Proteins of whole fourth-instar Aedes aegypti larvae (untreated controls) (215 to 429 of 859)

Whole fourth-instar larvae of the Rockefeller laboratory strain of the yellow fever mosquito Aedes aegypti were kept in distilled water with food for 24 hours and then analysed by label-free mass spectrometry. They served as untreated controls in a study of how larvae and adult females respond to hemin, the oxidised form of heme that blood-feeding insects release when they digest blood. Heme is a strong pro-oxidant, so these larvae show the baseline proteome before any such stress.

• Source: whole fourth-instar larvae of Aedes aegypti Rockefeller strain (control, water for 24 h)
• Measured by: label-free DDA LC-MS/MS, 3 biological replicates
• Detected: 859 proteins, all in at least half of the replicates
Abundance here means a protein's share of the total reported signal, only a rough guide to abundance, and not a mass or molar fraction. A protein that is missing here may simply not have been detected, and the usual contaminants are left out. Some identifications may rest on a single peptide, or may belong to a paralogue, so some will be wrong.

5578573 (Hexamerin 2 beta): 0.091%; 5573545 (Vesicle-fusing ATPase): 0.091%; 5566172 (Uncharacterized protein): 0.091%; 5573238 (Succinate dehydrogenase [ubiquinone] iron-sulfur subunit, mitochondrial): 0.089%; 5569582 (60S ribosomal protein L22): 0.089%; 5575133 (Malate dehydrogenase): 0.089%; 5568940 (Farnesoic acid O-methyl transferase domain-containing protein): 0.088%; 5576669 (Sterol carrier protein 2-like 1): 0.088%; 5573673 (PKS_ER domain-containing protein): 0.088%; 5578459 (T-complex protein 1 subunit eta): 0.087%; 110677764 (60S ribosomal protein L13a): 0.087%; 5574458 (Uncharacterized protein): 0.087%; 5566959 (60S ribosomal protein L7a): 0.087%; 5575329 (Phenoloxidase-activating factor 2): 0.087%; 5575668 (Acetyl-CoA C-myristoyltransferase): 0.086%; 5571091 (Uncharacterized protein): 0.086%; 5568942 (Nidogen): 0.085%; 5571789 (RAB family GTPase): 0.085%; 5566981 (AMP-binding domain-containing protein): 0.085%; 5572148 (Apolipoprotein D, putative): 0.085%; 5565692 (Uncharacterized protein): 0.085%; 5571150 (ATP synthase subunit gamma): 0.083%.
5564469 (probable medium-chain specific acyl-CoA dehydrogenase, mitochondrial): 0.083%; 5573486 (myb-like protein AA): 0.083%; 5571763 (GTP-binding nuclear protein): 0.083%; 5568624 (Uncharacterized protein): 0.083%; 5573497 (Alpha-glucosidase): 0.083%; 5577369 (Isocitrate dehydrogenase): 0.082%; 5580331 (Adenylyl cyclase-associated protein): 0.082%; 5568362 (Uncharacterized protein): 0.081%; 5574977 (ATP synthase delta chain, mitochondrial): 0.081%, seen in 2 of 3; 5567031 (Fructose-bisphosphate aldolase): 0.081%; 5573319 (Uncharacterized protein): 0.08%; 5568019 (S-(hydroxymethyl)glutathione dehydrogenase): 0.079%; 5571047 (Uncharacterized protein): 0.078%; 5575986 (Dihydrolipoyllysine-residue succinyltransferase component of 2-oxoglutarate dehydrogenase complex, mitochondrial): 0.078%; 5568202 (Acetyl-coa acetyltransferase, mitochondrial (acetoacetyl-coa thiolase)): 0.077%; 5568292 (Oxoglutarate dehydrogenase (succinyl-transferring)): 0.077%; 5579651 (Calpain 4, 6, 7, invertebrate): 0.077%; AaeL_AAEL008454 (Isochorismatase domain-containing protein 1): 0.077%; 5564249 (Uncharacterized protein): 0.077%; 5578132 (Uncharacterized protein): 0.076%; 5576353 (cytochrome c oxidase subunit NDUFA4): 0.076%; 5576245 (Tubulin beta chain): 0.076%.
5579042 (Structural constituent of cuticle): 0.075%; 5579904 (Anterior fat body protein): 0.075%; 5567109 (Programmed cell death protein 4): 0.075%; 110678949 (Ribosomal protein L3): 0.074%; 110677919 (60S ribosomal protein L27a): 0.074%; 5568885 (Uncharacterized protein): 0.074%; 5568600 (Adenosine kinase): 0.073%; 5574220 (Long-chain-fatty-acid coa ligase): 0.073%; 5565955 (Tubulin beta chain): 0.073%; 5569531 (60S ribosomal protein L21): 0.072%; 5578580 (Chitin-binding type-2 domain-containing protein): 0.072%; 5572478 (Vacuolar H+-ATPase V1 sector subunit D): 0.072%; 5569740 (Moesin/ezrin/radixin homolog 1): 0.071%; 5568680 (Tropomodulin): 0.071%; 5568623 (Uncharacterized protein): 0.071%; 5568521 (Dihydrolipoyl dehydrogenase): 0.071%; 23687553 (Ketoreductase domain-containing protein): 0.071%, seen in 2 of 3; 23687632 (Uncharacterized protein): 0.071%; 5576010 (Thioredoxin domain-containing protein 17): 0.07%; 5568430 (Succinate--CoA ligase): 0.07%; 5564398 (Uncharacterized protein): 0.07%; 5567546 (GD_N domain-containing protein): 0.07%.
5580149 (Uncharacterized protein): 0.068%; 5574515 (Phosphate carrier protein, mitochondrial): 0.068%; 5580194 (Fimbrin/plastin): 0.068%; 5576001 (RRM domain-containing protein): 0.067%; 5568408 (Glutathione transferase): 0.067%, seen in 2 of 3; 5566335 (titin homolog isoform X7): 0.067%; 5566631 (Hexamerin 2 beta): 0.066%; 5576798 (Aminopeptidase): 0.066%; 5573016 (LIM zinc-binding domain-containing protein): 0.065%; 5575366 (phenoloxidase 2): 0.064%; 5567368 (Coatomer subunit beta'): 0.063%; 5566901 (fumarylacetoacetate hydrolase domain-containing protein 2 isoform X1): 0.063%; 5572167 (Calponin-homology (CH) domain-containing protein): 0.063%; 5575359 (Prophenoloxidase): 0.063%; 5580074 (methenyltetrahydrofolate synthase domain-containing protein): 0.063%; 5566485 (Multifunctional fusion protein): 0.062%; A0A6E8P8A6 (Peptidase S1 domain-containing protein): 0.062%; 5571927 (60S ribosomal protein L39): 0.061%; 5573731 (Heat shock protein 83): 0.061%; 5563786 (60S ribosomal protein L44): 0.061%; 5574420 (Succinyl-CoA:3-ketoacid-coenzyme A transferase): 0.06%; 5577499 (Inorganic diphosphatase): 0.06%.
5578031 (Ankyrin 2,3/unc44): 0.06%; 5573165 (Uncharacterized protein): 0.059%, seen in 2 of 3; 5579168 (Proteasome subunit alpha type): 0.059%; 5571783 (CCT-alpha): 0.058%; 5571930 (Transaldolase): 0.058%; 5573392 (Hydroxymethylglutaryl-CoA lyase): 0.057%; 5580070 (Obg-like ATPase 1): 0.057%; 110676462 (SAP domain-containing protein): 0.056%; GPx (Glutathione peroxidase): 0.056%; RpS11 (40S ribosomal protein S11): 0.056%; 5567491 (probable elongation factor 1-beta): 0.056%; 5567037 (Malic enzyme): 0.055%; 5575343 (Odorant binding protein OBP12): 0.055%; 5577139 (Butyryl-CoA dehydrogenase): 0.055%; 5574682 (Epoxide hydrolase): 0.055%; 5570979 (Prolylcarboxypeptidase, putative): 0.054%; 110678176 (Uncharacterized protein): 0.054%; 5565981 (Glycylpeptide N-tetradecanoyltransferase): 0.054%; 5567206 (Carboxylic ester hydrolase): 0.054%; 5571564 (40S ribosomal protein S15/S22): 0.054%; 110674133 (Cuticle protein): 0.054%; 5572224 (Trehalase): 0.053%.
5574976 (Protein disulfide isomerase): 0.053%; 5578379 (Anterior fat body protein): 0.053%; 5575512 (hsc70-interacting protein 1): 0.053%; 5573990 (NADH dehydrogenase [ubiquinone] iron-sulfur protein 3, mitochondrial): 0.053%; 5577094 (Rho guanine dissociation factor): 0.052%; 5572840 (T-complex protein 1 subunit gamma): 0.052%; 5567919 (Peptidase S1 domain-containing protein): 0.052%; 5574899 (Uncharacterized protein): 0.051%; 5580073 (Ferritin): 0.051%; 5577930 (NADPH--cytochrome P450 reductase): 0.051%; 5573854 (DNA-(apurinic or apyrimidinic site) endonuclease): 0.051%; A0A6I8U2H0 (Uncharacterized protein): 0.051%; 5576950 (Rab GDP dissociation inhibitor): 0.051%; 5576348 (Saccharopine dehydrogenase NADP binding domain-containing protein): 0.051%; 5576206 (Uncharacterized protein): 0.05%; 5576121 (Dolichyl-diphosphooligosaccharide--protein glycotransferase): 0.05%, seen in 2 of 3; 5577042 (DRBM domain-containing protein): 0.05%; 5580036 (NADH dehydrogenase [ubiquinone] 1 beta subcomplex subunit 9): 0.05%; 5564584 (Pyruvate dehydrogenase E1 component subunit beta): 0.05%; 23687735 (Uncharacterized protein): 0.05%; 5564649 (Uncharacterized protein): 0.049%; 5566973 (Diadenosine tetraphosphate synthetase): 0.049%.
5575395 (Prohibitin, putative): 0.049%; 5568618 (Protein phosphatase PP2A regulatory subunit A): 0.049%; 5572409 (papilin isoform X1): 0.049%; 5567637 (Short-chain dehydrogenase): 0.048%; 110678888 (Uncharacterized protein): 0.048%; 5564545 (Proteasome subunit alpha type): 0.048%; 5570055 (Nipsnap): 0.048%; 23687597 (Uncharacterized protein): 0.047%; 5574713 (Choline/carnitine acyltransferase domain-containing protein): 0.047%; 5569859 (glutathione transferase): 0.047%; 5568331 (SHSP domain-containing protein): 0.047%; 5565869 (Proteasome subunit alpha type): 0.047%; 5578313 (40S ribosomal protein S5): 0.046%; 5577035 (26S proteasome regulatory subunit 7): 0.046%; 5576894 (Saposin): 0.046%; 5572994 (Selenium-binding protein): 0.046%; 5570819 (CD109 antigen): 0.046%; 5578686 (Small glutamine-rich tetratricopeptide repeat (TPR)-containing protein): 0.046%; 5573407 (UV excision repair protein RAD23): 0.045%; 5565962 (60S ribosomal protein L30): 0.045%; 5565541 (NADH dehydrogenase, putative): 0.045%; 5578167 (obscurin): 0.045%.
5567100 (proteasome subunit alpha type-7-1): 0.045%; 5575814 (Leucine-rich immune protein (Long)): 0.045%; 5567575 (N-myc downstream regulated): 0.044%; 5578122 (Chitin-binding type-2 domain-containing protein): 0.044%; 5564745 (4-hydroxyphenylpyruvate dioxygenase): 0.044%; 5565318 (26S proteasome regulatory subunit RPN11): 0.044%; 5565210 (Nuclear lamin L1 alpha, putative): 0.044%; 5565362 (Uncharacterized protein): 0.043%; 5568716 (Proteasome subunit beta): 0.043%; 5572759 (Cytochrome B5 (cytb5)): 0.043%; 5564012 (Molybdopterin cofactor sulfurase (mosc)): 0.042%; 110681470 (H15 domain-containing protein): 0.042%; 5577026 (NADH dehydrogenase [ubiquinone] 1 alpha subcomplex subunit 10, mitochondrial): 0.042%; 5577596 (Uncharacterized protein): 0.042%; 5577354 (Cysteinylglycine-S-conjugate dipeptidase): 0.042%; 5579472 (CCT-beta): 0.042%; 5579824 (VWFC domain-containing protein): 0.042%; 5564065 (Dj-1 protein (park7)): 0.042%; 5563951 (Flotillin-2): 0.041%; 5573154 (Uncharacterized protein): 0.041%; 5578392 (Uncharacterized protein): 0.041%; 5568503 (Transgelin): 0.04%.
5576478 (26S proteasome non-ATPase regulatory subunit 1): 0.04%; 5572308 (Beta lactamase domain): 0.04%; 23687805 (Uncharacterized protein): 0.04%; 5571437 (HTH La-type RNA-binding domain-containing protein): 0.039%; 5564354 (Uncharacterized protein): 0.039%; 5575492 (cytochrome c1, heme protein, mitochondrial): 0.039%; 110675610 (Retrotrans_gag domain-containing protein): 0.039%; 5573851 (Thioredoxin): 0.039%; 5567793 (Complex I-B14): 0.039%; 5565754 (K Homology domain-containing protein): 0.039%; 5569738 (Cytochrome b-c1 complex subunit 7): 0.039%, seen in 2 of 3; 5571983 (Lactamase_B domain-containing protein): 0.038%; 5569339 (Carnitine o-acyltransferase): 0.038%; 5576765 (CCT-theta): 0.037%; 5564231 (Microtubule binding protein): 0.037%; 23687815 (Mitochondrial 2-oxoglutarate/malate carrier protein): 0.037%; 5579025 (3-methylcrotonyl-CoA carboxylase 2): 0.037%; 5571450 (Complex I-SGDH): 0.037%; 5570335 (CSD domain-containing protein): 0.037%; 5579045 (Glutaredoxin-2, mitochondrial): 0.036%; 5565155 (Uncharacterized protein): 0.036%; 5564161 (Stress-induced-phosphoprotein 1): 0.036%.
5575103 (Importin subunit alpha): 0.036%; 5570824 (Zinc carboxypeptidase): 0.036%; 110676292 (Uncharacterized protein): 0.036%; 5570853 (Uncharacterized protein): 0.036%, seen in 2 of 3; 5575377 (Actin-interacting protein 1): 0.036%; 110675611 (Retrotransposon gag domain-containing protein): 0.036%; 5578588 (Uncharacterized protein): 0.035%; 5568081 (Vacuolar ATP synthase subunit h): 0.035%; AaeL_AAEL010901 (AAEL010901-PA): 0.035%; 5578729 (Diazepam binding inhibitor, putative): 0.035%; 5567414 (C-1-tetrahydrofolate synthase, cytoplasmic): 0.035%; 5568132 (EF-hand domain-containing protein): 0.035%; 5574978 (Serine hydroxymethyltransferase): 0.035%; 5567071 (bifunctional glutamate/proline--tRNA ligase): 0.035%; 5576509 (Lumbrokinase-3(1) precursor, putative): 0.034%; 5576079 (MICOS complex subunit MIC13): 0.034%; 23687740 (Oxidoreductase): 0.034%.